3-dehydroquinate dehydratase (aroD), Bacillus subtilis

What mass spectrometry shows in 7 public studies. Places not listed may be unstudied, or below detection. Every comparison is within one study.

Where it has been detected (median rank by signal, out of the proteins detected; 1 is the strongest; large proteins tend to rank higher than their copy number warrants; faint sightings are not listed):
- pellicle biofilm: no. 1000 of 2500 (1 study)
- cultured cells: no. 920 of 1700 (5 studies, 810 to 1300)
- spores and germinating cells: no. 860 of 1500 (1 study)

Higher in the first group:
- 3% ethanol (60 min) vs untreated, in stressosome deletion strain — Bacillus subtilis PY79 cells with clean deletion of rsbRA-rsbS and all other stressosome components — 2× (n=3)
- 3% ethanol (60 min) vs untreated, in rsbRA/rsbS stop-codon strain — Bacillus subtilis PY79 cells with stop codons in rsbRA and rsbS and deletion of other stressosome components — 2× (n=3)

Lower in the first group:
- rsbRA and rsbS stop codons with other stressosome component deletions vs wild type, untreated — Bacillus subtilis PY79 cells with stop codons in rsbRA and rsbS and deletion of other stressosome components vs Bacillus subtilis PY79 wild-type cells — 1.6× (n=3)